## Proteins in conditioned medium of human LN308 glioblastoma cells [1-352 of 1057]

LN308 glioblastoma cells were grown to near confluence, washed, moved to serum-free medium and conditioned for 72 hours. The medium was then collected, cleared of debris, filtered and concentrated for shotgun proteomics. This sample pools conditioned media from cells cultured in normal air or at 1% oxygen, with or without GSK2606414. That drug inhibits PERK, an endoplasmic reticulum stress kinase of the unfolded protein response that has been linked to tumour angiogenesis.

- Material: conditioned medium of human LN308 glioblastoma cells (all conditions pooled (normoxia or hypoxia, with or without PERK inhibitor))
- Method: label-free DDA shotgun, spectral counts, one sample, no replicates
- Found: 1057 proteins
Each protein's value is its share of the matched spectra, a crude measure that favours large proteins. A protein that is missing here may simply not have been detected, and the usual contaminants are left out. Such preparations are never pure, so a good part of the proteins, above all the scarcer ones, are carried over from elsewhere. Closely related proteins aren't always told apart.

| Rank | Gene | Protein id | Protein name | Share (ppm) |
| --- | --- | --- | --- | --- |
| 1 | FLNA | P21333 | Filamin-A | 16000 |
| 2 | ENO1 | P06733 | Alpha-enolase | 13000 |
| 3 | VIM | P08670 | Vimentin | 13000 |
| 4 | ENPP2 | Q13822 | Autotaxin | 10000 |
| 5 | ACTB | P60709 | Actin, cytoplasmic 1 | 10000 |
| 6 | COL6A3 | P12111 | Collagen alpha-3(VI) chain | 9700 |
| 7 | PPIA | P62937 | Peptidyl-prolyl cis-trans isomerase A | 9300 |
| 8 | HSPA8 | P11142 | Heat shock cognate 71 kDa protein | 8600 |
| 9 | TGFBI | Q15582 | Transforming growth factor-beta-induced protein ig-h3 | 8300 |
| 10 | GAPDH | P04406 | Glyceraldehyde-3-phosphate dehydrogenase | 8200 |
| 11 | EEF2 | P13639 | Elongation factor 2 | 7900 |
| 12 | ACTN4 | O43707 | Alpha-actinin-4 | 7700 |
| 13 | PKM | P14618 | Pyruvate kinase PKM | 7300 |
| 14 | PGK1 | P00558 | Phosphoglycerate kinase 1 | 7200 |
| 15 | FASN | P49327 | Fatty acid synthase | 7100 |
| 16 | ALDOA | P04075 | Fructose-bisphosphate aldolase A | 6900 |
| 17 | PFN1 | P07737 | Profilin-1 | 6900 |
| 18 | FSTL1 | Q12841 | Follistatin-related protein 1 | 6700 |
| 19 | TPI1 | P60174 | Triosephosphate isomerase | 6000 |
| 20 | DCN | P07585 | Decorin | 5900 |
| 21 | PSAP | P07602 | Prosaposin | 5600 |
| 22 | TLN1 | Q9Y490 | Talin-1 | 5500 |
| 23 | LUM | P51884 | Lumican | 5500 |
| 24 | COL12A1 | Q99715 | Collagen alpha-1(XII) chain | 5400 |
| 25 | TAGLN2 | P37802 | Transgelin-2 | 5300 |
| 26 | NID2 | Q14112 | Nidogen-2 | 5200 |
| 27 | VCL | P18206 | Vinculin | 5200 |
| 28 | MYH9 | P35579 | Myosin-9 | 5200 |
| 29 | FBN1 | P35555 | Fibrillin-1 | 5200 |
| 30 | FLNB | O75369 | Filamin-B | 5200 |
| 31 | FBN2 | P35556 | Fibrillin-2 | 5100 |
| 32 | THBS1 | P07996 | Thrombospondin-1 | 4900 |
| 33 | B2M | P61769 | Beta-2-microglobulin | 4800 |
| 34 | CFL1 | P23528 | Cofilin-1 | 4700 |
| 35 | PLEC | Q15149 | Plectin | 4700 |
| 36 | NUCB1 | Q02818 | Nucleobindin-1 | 4600 |
| 37 | HNRNPA2B1 | P22626 | Heterogeneous nuclear ribonucleoproteins A2/B1 | 4400 |
| 38 | COL11A1 | P12107 | Collagen alpha-1(XI) chain | 4300 |
| 39 | PCOLCE | Q15113 | Procollagen C-endopeptidase enhancer 1 | 4300 |
| 40 | PRDX1 | Q06830 | Peroxiredoxin-1 | 4200 |
| 41 | YWHAZ | P63104 | 14-3-3 protein zeta/delta | 4100 |
| 42 | LGALS1 | P09382 | Galectin-1 | 4000 |
| 43 | UBA1 | P22314 | Ubiquitin-like modifier-activating enzyme 1 | 3900 |
| 44 | LMNA | P02545 | Prelamin-A/C | 3900 |
| 45 | VCP | P55072 | Transitional endoplasmic reticulum ATPase | 3700 |
| 46 | ECM1 | Q16610 | Extracellular matrix protein 1 | 3700 |
| 47 | LAMB1 | P07942 | Laminin subunit beta-1 | 3700 |
| 48 | EFEMP1 | Q12805 | EGF-containing fibulin-like extracellular matrix protein 1 | 3700 |
| 49 | CAP1 | Q01518 | Adenylyl cyclase-associated protein 1 | 3700 |
| 50 | NID1 | P14543 | Nidogen-1 | 3600 |
| 51 | LCP1 | P13796 | Plastin-2 | 3600 |
| 52 | NME2 | P22392 | Nucleoside diphosphate kinase B | 3600 |
| 53 | SCUBE3 | Q8IX30 | Signal peptide, CUB and EGF-like domain-containing protein 3 | 3500 |
| 54 | ANXA1 | P04083 | Annexin A1 | 3500 |
| 55 | TNC | P24821 | Tenascin | 3500 |
| 56 | HNRNPA1 | P09651 | Heterogeneous nuclear ribonucleoprotein A1 | 3400 |
| 57 | IDH1 | O75874 | Isocitrate dehydrogenase [NADP] cytoplasmic | 3300 |
| 58 | EEF1A1 | P68104 | Elongation factor 1-alpha 1 | 3200 |
| 59 | HSPA5 | P11021 | Endoplasmic reticulum chaperone BiP | 3200 |
| 60 | TKT | P29401 | Transketolase | 3200 |
| 61 | ANXA2 | P07355 | Annexin A2 | 3200 |
| 62 | HSPA1A | P0DMV8 | Heat shock 70 kDa protein 1A | 3100 |
| 63 | STIP1 | P31948 | Stress-induced-phosphoprotein 1 | 3100 |
| 64 | CCN2 | P29279 | CCN family member 2 | 3000 |
| 65 | PGAM1 | P18669 | Phosphoglycerate mutase 1 | 3000 |
| 66 | IGFBP5 | P24593 | Insulin-like growth factor-binding protein 5 | 3000 |
| 67 | LDHB | P07195 | L-lactate dehydrogenase B chain | 2900 |
| 68 | HNRNPK | P61978 | Heterogeneous nuclear ribonucleoprotein K | 2900 |
| 69 | LGALS3BP | Q08380 | Galectin-3-binding protein | 2900 |
| 70 | CLSTN1 | O94985 | Calsyntenin-1 | 2900 |
| 71 | IGF2R | P11717 | Cation-independent mannose-6-phosphate receptor | 2900 |
| 72 | EZR | P15311 | Ezrin | 2900 |
| 73 | IGFBP7 | Q16270 | Insulin-like growth factor-binding protein 7 | 2900 |
| 74 | ACTN1 | P12814 | Alpha-actinin-1 | 2800 |
| 75 | PLOD1 | Q02809 | Procollagen-lysine,2-oxoglutarate 5-dioxygenase 1 | 2800 |
| 76 | G6PD | P11413 | Glucose-6-phosphate 1-dehydrogenase | 2700 |
| 77 | LDHA | P00338 | L-lactate dehydrogenase A chain | 2700 |
| 78 | MATN2 | O00339 | Matrilin-2 | 2700 |
| 79 | GPI | P06744 | Glucose-6-phosphate isomerase | 2700 |
| 80 | GARS1 | P41250 | Glycine--tRNA ligase | 2600 |
| 81 | ACLY | P53396 | ATP-citrate synthase | 2600 |
| 82 | CLTC | Q00610 | Clathrin heavy chain 1 | 2600 |
| 83 | TIMP1 | P01033 | Metalloproteinase inhibitor 1 | 2600 |
| 84 | MAP1B | P46821 | Microtubule-associated protein 1B | 2600 |
| 85 | HNRNPD | Q14103 | Heterogeneous nuclear ribonucleoprotein D0 | 2500 |
| 86 | EIF5A | P63241 | Eukaryotic translation initiation factor 5A-1 | 2500 |
| 87 | TPM4 | P67936 | Tropomyosin alpha-4 chain | 2500 |
| 88 | PDIA3 | P30101 | Protein disulfide-isomerase A3 | 2500 |
| 89 | EDIL3 | O43854 | EGF-like repeat and discoidin I-like domain-containing protein 3 | 2400 |
| 90 | LAMA2 | P24043 | Laminin subunit alpha-2 | 2400 |
| 91 | FSCN1 | Q16658 | Fascin | 2300 |
| 92 | S100A11 | P31949 | Protein S100-A11 | 2300 |
| 93 | LAMC1 | P11047 | Laminin subunit gamma-1 | 2300 |
| 94 | SYNCRIP | O60506 | Heterogeneous nuclear ribonucleoprotein Q | 2200 |
| 95 | WDR1 | O75083 | WD repeat-containing protein 1 | 2200 |
| 96 | EPRS1 | P07814 | Bifunctional glutamate/proline--tRNA ligase | 2200 |
| 97 | FN1 | P02751 | Fibronectin | 2200 |
| 98 | PARK7 | Q99497 | Parkinson disease protein 7 | 2200 |
| 99 | GRN | P28799 | Progranulin | 2100 |
| 100 | CCT5 | P48643 | T-complex protein 1 subunit epsilon | 2100 |
| 101 | CCN1 | O00622 | CCN family member 1 | 2100 |
| 102 | QSOX1 | O00391 | Sulfhydryl oxidase 1 | 2100 |
| 103 | PXDN | Q92626 | Peroxidasin homolog | 2100 |
| 104 | CTSB | P07858 | Cathepsin B | 2000 |
| 105 | CCT2 | P78371 | T-complex protein 1 subunit beta | 2000 |
| 106 | CCT7 | Q99832 | T-complex protein 1 subunit eta | 2000 |
| 107 | GDI2 | P50395 | Rab GDP dissociation inhibitor beta | 2000 |
| 108 | PAICS | P22234 | Bifunctional phosphoribosylaminoimidazole carboxylase/phosphoribosylaminoimidazole succinocarboxamide synthetase | 2000 |
| 109 | PABPC1 | P11940 | Polyadenylate-binding protein 1 | 2000 |
| 110 | CTSD | P07339 | Cathepsin D | 2000 |
| 111 | CLIC1 | O00299 | Chloride intracellular channel protein 1 | 1900 |
| 112 | TUBB | P07437 | Tubulin beta chain | 1900 |
| 113 | CALU | O43852 | Calumenin | 1900 |
| 114 | LDLR | P01130 | Low-density lipoprotein receptor | 1900 |
| 115 | PRDX6 | P30041 | Peroxiredoxin-6 | 1900 |
| 116 | IQGAP1 | P46940 | Ras GTPase-activating-like protein IQGAP1 | 1900 |
| 117 | MAP4 | P27816 | Microtubule-associated protein 4 | 1900 |
| 118 | PGD | P52209 | 6-phosphogluconate dehydrogenase, decarboxylating | 1900 |
| 119 | EEF1G | P26641 | Elongation factor 1-gamma | 1900 |
| 120 | CCT6A | P40227 | T-complex protein 1 subunit zeta | 1900 |
| 121 | ACAT2 | Q9BWD1 | Acetyl-CoA acetyltransferase, cytosolic | 1900 |
| 122 | PA2G4 | Q9UQ80 | Proliferation-associated protein 2G4 | 1800 |
| 123 | PDCD6IP | Q8WUM4 | Programmed cell death 6-interacting protein | 1800 |
| 124 | RAN | P62826 | GTP-binding nuclear protein Ran | 1800 |
| 125 | CCT3 | P49368 | T-complex protein 1 subunit gamma | 1800 |
| 126 | TCP1 | P17987 | T-complex protein 1 subunit alpha | 1800 |
| 127 | GBA1 | P04062 | Lysosomal acid glucosylceramidase | 1700 |
| 128 | PEBP1 | P30086 | Phosphatidylethanolamine-binding protein 1 | 1700 |
| 129 | COL18A1 | P39060 | Collagen alpha-1(XVIII) chain | 1700 |
| 130 | HHIP | Q96QV1 | Hedgehog-interacting protein | 1700 |
| 131 | HSP90AB1 | P08238 | Heat shock protein HSP 90-beta | 1700 |
| 132 | TUBA1A | Q71U36 | Tubulin alpha-1A chain | 1700 |
| 133 | COL6A1 | P12109 | Collagen alpha-1(VI) chain | 1700 |
| 134 | YWHAE | P62258 | 14-3-3 protein epsilon | 1700 |
| 135 | CST3 | P01034 | Cystatin-C | 1700 |
| 136 | MYL6 | P60660 | Myosin light polypeptide 6 | 1700 |
| 137 | TMSB4X | P62328 | Thymosin beta-4 | 1700 |
| 138 | ANXA5 | P08758 | Annexin A5 | 1600 |
| 139 | WARS1 | P23381 | Tryptophan--tRNA ligase, cytoplasmic | 1600 |
| 140 | TARS1 | P26639 | Threonine--tRNA ligase 1, cytoplasmic | 1600 |
| 141 | SFPQ | P23246 | Splicing factor, proline- and glutamine-rich | 1600 |
| 142 | MSN | P26038 | Moesin | 1600 |
| 143 | EHD1 | Q9H4M9 | EH domain-containing protein 1 | 1600 |
| 144 | PARP1 | P09874 | Poly [ADP-ribose] polymerase 1 | 1600 |
| 145 | LGALS3 | P17931 | Galectin-3 | 1600 |
| 146 | MDH1 | P40925 | Malate dehydrogenase, cytoplasmic | 1600 |
| 147 | ATIC | P31939 | Bifunctional purine biosynthesis protein ATIC | 1600 |
| 148 | HNRNPA3 | P51991 | Heterogeneous nuclear ribonucleoprotein A3 | 1600 |
| 149 | CCT4 | P50991 | T-complex protein 1 subunit delta | 1600 |
| 150 | NRP1 | O14786 | Neuropilin-1 | 1500 |
| 151 | NAMPT | P43490 | Nicotinamide phosphoribosyltransferase | 1500 |
| 152 | FBLN1 | P23142 | Fibulin-1 | 1500 |
| 153 | GOT1 | P17174 | Aspartate aminotransferase, cytoplasmic | 1500 |
| 154 | CCT8 | P50990 | T-complex protein 1 subunit theta | 1500 |
| 155 | YWHAB | P31946 | 14-3-3 protein beta/alpha | 1500 |
| 156 | CTSA | P10619 | Lysosomal protective protein | 1500 |
| 157 | HEXB | P07686 | Beta-hexosaminidase subunit beta | 1500 |
| 158 | VCAN | P13611 | Versican core protein | 1500 |
| 159 | SPTBN1 | Q01082 | Spectrin beta chain, non-erythrocytic 1 | 1500 |
| 160 | CLIC4 | Q9Y696 | Chloride intracellular channel protein 4 | 1500 |
| 161 | LOXL2 | Q9Y4K0 | Lysyl oxidase homolog 2 | 1500 |
| 162 | MDH2 | P40926 | Malate dehydrogenase, mitochondrial | 1400 |
| 163 | ACTR3 | P61158 | Actin-related protein 3 | 1400 |
| 164 | PYGB | P11216 | Glycogen phosphorylase, brain form | 1400 |
| 165 | FDPS | P14324 | Farnesyl pyrophosphate synthase | 1400 |
| 166 | NPC2 | P61916 | NPC intracellular cholesterol transporter 2 | 1400 |
| 167 | HNRNPR | O43390 | Heterogeneous nuclear ribonucleoprotein R | 1400 |
| 168 | HSPD1 | P10809 | 60 kDa heat shock protein, mitochondrial | 1400 |
| 169 | YBX1 | P67809 | Y-box-binding protein 1 | 1400 |
| 170 | TFRC | P02786 | Transferrin receptor protein 1 | 1400 |
| 171 | RPS12 | P25398 | Small ribosomal subunit protein eS12 | 1400 |
| 172 | ILF3 | Q12906 | Interleukin enhancer-binding factor 3 | 1400 |
| 173 | SOD1 | P00441 | Superoxide dismutase [Cu-Zn] | 1400 |
| 174 | GFRA1 | P56159 | GDNF family receptor alpha-1 | 1400 |
| 175 | PTBP1 | P26599 | Polypyrimidine tract-binding protein 1 | 1400 |
| 176 | HLA-A | P04439 | HLA class I histocompatibility antigen, A alpha chain | 1300 |
| 177 | TXN | P10599 | Thioredoxin | 1300 |
| 178 | RPL12 | P30050 | Large ribosomal subunit protein uL11 | 1300 |
| 179 | BASP1 | P80723 | Brain acid soluble protein 1 | 1300 |
| 180 | FGF19 | O95750 | Fibroblast growth factor 19 | 1300 |
| 181 | AHNAK | Q09666 | Neuroblast differentiation-associated protein AHNAK | 1300 |
| 182 | PSAT1 | Q9Y617 | Phosphoserine aminotransferase | 1300 |
| 183 | SND1 | Q7KZF4 | Staphylococcal nuclease domain-containing protein 1 | 1300 |
| 184 | SERBP1 | Q8NC51 | SERPINE1 mRNA-binding protein 1 | 1300 |
| 185 | NCL | P19338 | Nucleolin | 1300 |
| 186 | KHSRP | Q92945 | Far upstream element-binding protein 2 | 1300 |
| 187 | PDLIM1 | O00151 | PDZ and LIM domain protein 1 | 1300 |
| 188 | PHGDH | O43175 | D-3-phosphoglycerate dehydrogenase | 1300 |
| 189 | CYCS | P99999 | Cytochrome c | 1300 |
| 190 | PLOD3 | O60568 | Multifunctional procollagen lysine hydroxylase and glycosyltransferase LH3 | 1300 |
| 191 | YWHAQ | P27348 | 14-3-3 protein theta | 1300 |
| 192 | CAPZB | P47756 | F-actin-capping protein subunit beta | 1300 |
| 193 | SEPTIN7 | Q16181 | Septin-7 | 1300 |
| 194 | DDX17 | Q92841 | Probable ATP-dependent RNA helicase DDX17 | 1300 |
| 195 | CFH | P08603 | Complement factor H | 1300 |
| 196 | SPTAN1 | Q13813 | Spectrin alpha chain, non-erythrocytic 1 | 1300 |
| 197 | HSPE1 | P61604 | 10 kDa heat shock protein, mitochondrial | 1300 |
| 198 | CALM1 | P0DP23 | Calmodulin-1 | 1200 |
| 199 | APEX1 | P27695 | DNA repair nuclease/redox regulator APEX1 | 1200 |
| 200 | MTHFD1 | P11586 | C-1-tetrahydrofolate synthase, cytoplasmic | 1200 |
| 201 | PSME2 | Q9UL46 | Proteasome activator complex subunit 2 | 1200 |
| 202 | PCNA | P12004 | Proliferating cell nuclear antigen | 1200 |
| 203 | AHCY | P23526 | Adenosylhomocysteinase | 1200 |
| 204 | PPT1 | P50897 | Palmitoyl-protein thioesterase 1 | 1200 |
| 205 | KTN1 | Q86UP2 | Kinectin | 1200 |
| 206 | H4C1 | P62805 | Histone H4 | 1200 |
| 207 | FKBP3 | Q00688 | Peptidyl-prolyl cis-trans isomerase FKBP3 | 1200 |
| 208 | COL5A1 | P20908 | Collagen alpha-1(V) chain | 1200 |
| 209 | SERPINE2 | P07093 | Glia-derived nexin | 1200 |
| 210 | CCN3 | P48745 | CCN family member 3 | 1200 |
| 211 | PSMA6 | P60900 | Proteasome subunit alpha type-6 | 1200 |
| 212 | PLS3 | P13797 | Plastin-3 | 1200 |
| 213 | HARS1 | P12081 | Histidine--tRNA ligase, cytoplasmic | 1200 |
| 214 | CAPZA1 | P52907 | F-actin-capping protein subunit alpha-1 | 1200 |
| 215 | AARS1 | P49588 | Alanine--tRNA ligase, cytoplasmic | 1200 |
| 216 | AK2 | P54819 | Adenylate kinase 2, mitochondrial | 1200 |
| 217 | PSMA7 | O14818 | Proteasome subunit alpha type-7 | 1100 |
| 218 | TPM3 | P06753 | Tropomyosin alpha-3 chain | 1100 |
| 219 | NES | P48681 | Nestin | 1100 |
| 220 | HNRNPAB | Q99729 | Heterogeneous nuclear ribonucleoprotein A/B | 1100 |
| 221 | RARS1 | P54136 | Arginine--tRNA ligase, cytoplasmic | 1100 |
| 222 | H2AC7 | P20671 | Histone H2A type 1-D | 1100 |
| 223 | CNN3 | Q15417 | Calponin-3 | 1000 |
| 224 | NARS1 | O43776 | Asparagine--tRNA ligase, cytoplasmic | 1000 |
| 225 | APP | P05067 | Amyloid-beta precursor protein | 1000 |
| 226 | UBE2V1 | Q13404 | Ubiquitin-conjugating enzyme E2 variant 1 | 1000 |
| 227 | UGDH | O60701 | UDP-glucose 6-dehydrogenase | 1000 |
| 228 | CBR1 | P16152 | Carbonyl reductase [NADPH] 1 | 1000 |
| 229 | ARHGDIA | P52565 | Rho GDP-dissociation inhibitor 1 | 1000 |
| 230 | ENAH | Q8N8S7 | Protein enabled homolog | 1000 |
| 231 | UGP2 | Q16851 | UTP--glucose-1-phosphate uridylyltransferase | 1000 |
| 232 | MTPN | P58546 | Myotrophin | 1000 |
| 233 | MARCKS | P29966 | Myristoylated alanine-rich C-kinase substrate | 1000 |
| 234 | LMNB1 | P20700 | Lamin-B1 | 1000 |
| 235 | ERH | P84090 | Enhancer of rudimentary homolog | 990 |
| 236 | PSMA1 | P25786 | Proteasome subunit alpha type-1 | 990 |
| 237 | CORO1C | Q9ULV4 | Coronin-1C | 990 |
| 238 | CMPK1 | P30085 | UMP-CMP kinase | 990 |
| 239 | RPS3 | P23396 | Small ribosomal subunit protein uS3 | 990 |
| 240 | IGFBP6 | P24592 | Insulin-like growth factor-binding protein 6 | 990 |
| 241 | CNN2 | Q99439 | Calponin-2 | 990 |
| 242 | GLO1 | Q04760 | Lactoylglutathione lyase | 990 |
| 243 | CDK4 | P11802 | Cyclin-dependent kinase 4 | 990 |
| 244 | HNRNPDL | O14979 | Heterogeneous nuclear ribonucleoprotein D-like | 940 |
| 245 | YWHAG | P61981 | 14-3-3 protein gamma | 940 |
| 246 | GDF15 | Q99988 | Growth/differentiation factor 15 | 940 |
| 247 | TGFB2 | P61812 | Transforming growth factor beta-2 proprotein | 940 |
| 248 | PFAS | O15067 | Phosphoribosylformylglycinamidine synthase | 940 |
| 249 | PRDX5 | P30044 | Peroxiredoxin-5, mitochondrial | 940 |
| 250 | HSPA4 | P34932 | Heat shock 70 kDa protein 4 | 940 |
| 251 | SARS1 | P49591 | Serine--tRNA ligase, cytoplasmic | 940 |
| 252 | EEA1 | Q15075 | Early endosome antigen 1 | 940 |
| 253 | CD109 | Q6YHK3 | CD109 antigen | 940 |
| 254 | RPLP0 | P05388 | Large ribosomal subunit protein uL10 | 940 |
| 255 | RPS7 | P62081 | Small ribosomal subunit protein eS7 | 940 |
| 256 | TALDO1 | P37837 | Transaldolase | 940 |
| 257 | GGH | Q92820 | Gamma-glutamyl hydrolase | 890 |
| 258 | ADSS2 | P30520 | Adenylosuccinate synthetase isozyme 2 | 890 |
| 259 | H2BC11 | P06899 | Histone H2B type 1-J | 890 |
| 260 | CPE | P16870 | Carboxypeptidase E | 890 |
| 261 | CNDP2 | Q96KP4 | Cytosolic non-specific dipeptidase | 890 |
| 262 | PSME1 | Q06323 | Proteasome activator complex subunit 1 | 890 |
| 263 | CALD1 | Q05682 | Caldesmon | 890 |
| 264 | ATP6V1B2 | P21281 | V-type proton ATPase subunit B, brain isoform | 890 |
| 265 | HPRT1 | P00492 | Hypoxanthine-guanine phosphoribosyltransferase | 890 |
| 266 | KIF5B | P33176 | Kinesin-1 heavy chain | 890 |
| 267 | PTX3 | P26022 | Pentraxin-related protein PTX3 | 890 |
| 268 | EEF1D | P29692 | Elongation factor 1-delta | 890 |
| 269 | ARCN1 | P48444 | Coatomer subunit delta | 890 |
| 270 | EIF4A1 | P60842 | Eukaryotic initiation factor 4A-I | 890 |
| 271 | CPZ | Q66K79 | Carboxypeptidase Z | 890 |
| 272 | GSTO1 | P78417 | Glutathione S-transferase omega-1 | 890 |
| 273 | EPB41L2 | O43491 | Band 4.1-like protein 2 | 890 |
| 274 | INHBA | P08476 | Inhibin beta A chain | 890 |
| 275 | SDF4 | Q9BRK5 | 45 kDa calcium-binding protein | 890 |
| 276 | HSPB1 | P04792 | Heat shock protein beta-1 | 890 |
| 277 | PPA1 | Q15181 | Inorganic pyrophosphatase | 890 |
| 278 | ALCAM | Q13740 | CD166 antigen | 890 |
| 279 | SPARC | P09486 | SPARC | 840 |
| 280 | RPSA | P08865 | Small ribosomal subunit protein uS2 | 840 |
| 281 | RPS18 | P62269 | Small ribosomal subunit protein uS13 | 840 |
| 282 | VAT1 | Q99536 | Synaptic vesicle membrane protein VAT-1 homolog | 840 |
| 283 | GART | P22102 | Trifunctional purine biosynthetic protein adenosine-3 | 840 |
| 284 | DBI | P07108 | Acyl-CoA-binding protein | 840 |
| 285 | RTRAF | Q9Y224 | RNA transcription, translation and transport factor protein | 840 |
| 286 | USP5 | P45974 | Ubiquitin carboxyl-terminal hydrolase 5 | 840 |
| 287 | ASAH1 | Q13510 | Acid ceramidase | 840 |
| 288 | CAST | P20810 | Calpastatin | 840 |
| 289 | LTA4H | P09960 | Leukotriene A-4 hydrolase | 840 |
| 290 | RPLP2 | P05387 | Large ribosomal subunit protein P2 | 840 |
| 291 | HNRNPL | P14866 | Heterogeneous nuclear ribonucleoprotein L | 840 |
| 292 | EIF4B | P23588 | Eukaryotic translation initiation factor 4B | 840 |
| 293 | RACK1 | P63244 | Small ribosomal subunit protein RACK1 | 840 |
| 294 | TWF1 | Q12792 | Twinfilin-1 | 840 |
| 295 | FAM3C | Q92520 | Protein FAM3C | 840 |
| 296 | GANAB | Q14697 | Neutral alpha-glucosidase AB | 840 |
| 297 | PDLIM5 | Q96HC4 | PDZ and LIM domain protein 5 | 780 |
| 298 | COLEC12 | Q5KU26 | Collectin-12 | 780 |
| 299 | CACYBP | Q9HB71 | Calcyclin-binding protein | 780 |
| 300 | ANP32B | Q92688 | Acidic leucine-rich nuclear phosphoprotein 32 family member B | 780 |
| 301 | RPL5 | P46777 | Large ribosomal subunit protein uL18 | 780 |
| 302 | TBCA | O75347 | Tubulin-specific chaperone A | 780 |
| 303 | CLU | P10909 | Clusterin | 780 |
| 304 | PLIN3 | O60664 | Perilipin-3 | 780 |
| 305 | RNH1 | P13489 | Ribonuclease inhibitor | 780 |
| 306 | RCC2 | Q9P258 | Protein RCC2 | 780 |
| 307 | CTSS | P25774 | Cathepsin S | 780 |
| 308 | EDF1 | O60869 | Endothelial differentiation-related factor 1 | 780 |
| 309 | PDIA6 | Q15084 | Protein disulfide-isomerase A6 | 780 |
| 310 | PITPNB | P48739 | Phosphatidylinositol transfer protein beta isoform | 780 |
| 311 | CDH11 | P55287 | Cadherin-11 | 780 |
| 312 | COPA | P53621 | Coatomer subunit alpha | 780 |
| 313 | NME1 | P15531 | Nucleoside diphosphate kinase A | 780 |
| 314 | GFPT1 | Q06210 | Glutamine--fructose-6-phosphate aminotransferase [isomerizing] 1 | 780 |
| 315 | FKBP1A | P62942 | Peptidyl-prolyl cis-trans isomerase FKBP1A | 780 |
| 316 | DDX39B | Q13838 | Spliceosome RNA helicase DDX39B | 730 |
| 317 | PLAU | P00749 | Urokinase-type plasminogen activator | 730 |
| 318 | PLOD2 | O00469 | Procollagen-lysine,2-oxoglutarate 5-dioxygenase 2 | 730 |
| 319 | ACTA1 | P68133 | Actin, alpha skeletal muscle | 730 |
| 320 | ZYX | Q15942 | Zyxin | 730 |
| 321 | DDT | P30046 | D-dopachrome decarboxylase | 730 |
| 322 | RPS19 | P39019 | Small ribosomal subunit protein eS19 | 730 |
| 323 | CDH2 | P19022 | Cadherin-2 | 730 |
| 324 | PCMT1 | P22061 | Protein-L-isoaspartate(D-aspartate) O-methyltransferase | 730 |
| 325 | PSMA2 | P25787 | Proteasome subunit alpha type-2 | 730 |
| 326 | PPIB | P23284 | Peptidyl-prolyl cis-trans isomerase B | 730 |
| 327 | PYGL | P06737 | Glycogen phosphorylase, liver form | 730 |
| 328 | C1R | P00736 | Complement C1r subcomponent | 730 |
| 329 | MAPRE1 | Q15691 | Microtubule-associated protein RP/EB family member 1 | 730 |
| 330 | GLG1 | Q92896 | Golgi apparatus protein 1 | 730 |
| 331 | XRCC6 | P12956 | X-ray repair cross-complementing protein 6 | 730 |
| 332 | KPNB1 | Q14974 | Importin subunit beta-1 | 730 |
| 333 | DPYSL2 | Q16555 | Dihydropyrimidinase-related protein 2 | 730 |
| 334 | EIF2A | Q9BY44 | Eukaryotic translation initiation factor 2A | 730 |
| 335 | TXNRD1 | Q16881 | Thioredoxin reductase 1, cytoplasmic | 730 |
| 336 | UAP1 | Q16222 | UDP-N-acetylhexosamine pyrophosphorylase | 730 |
| 337 | YARS1 | P54577 | Tyrosine--tRNA ligase, cytoplasmic | 730 |
| 338 | ESYT1 | Q9BSJ8 | Extended synaptotagmin-1 | 730 |
| 339 | HSP90AA1 | P07900 | Heat shock protein HSP 90-alpha | 730 |
| 340 | RPL6 | Q02878 | Large ribosomal subunit protein eL6 | 730 |
| 341 | XRCC5 | P13010 | X-ray repair cross-complementing protein 5 | 730 |
| 342 | HNRNPF | P52597 | Heterogeneous nuclear ribonucleoprotein F | 680 |
| 343 | AGRN | O00468 | Agrin | 680 |
| 344 | ESD | P10768 | S-formylglutathione hydrolase | 680 |
| 345 | PSMB1 | P20618 | Proteasome subunit beta type-1 | 680 |
| 346 | TPT1 | P13693 | Translationally-controlled tumor protein | 680 |
| 347 | ATP6AP2 | O75787 | Renin receptor | 680 |
| 348 | HMCN1 | Q96RW7 | Hemicentin-1 | 680 |
| 349 | HSPA9 | P38646 | Stress-70 protein, mitochondrial | 680 |
| 350 | VBP1 | P61758 | Prefoldin subunit 3 | 680 |
| 351 | CDC42 | P60953 | Cell division control protein 42 homolog | 680 |
| 352 | GLRX3 | O76003 | Glutaredoxin-3 | 680 |

Secreted extracellular matrix and matrix-associated proteins are prominent, including collagens VI, XII and XI, decorin, lumican, fibrillins, nidogens and TGFBI, along with the lysophospholipase autotaxin (ENPP2). Abundant cytoplasmic proteins also rank high, such as filamin-A, vimentin, actin and glycolytic enzymes like enolase, GAPDH and pyruvate kinase. Conditioned medium picks up material released by dying or damaged cells as well as truly secreted proteins, and this is common in such samples. Values are each protein's share of all spectral counts in the pooled sample, not absolute amounts.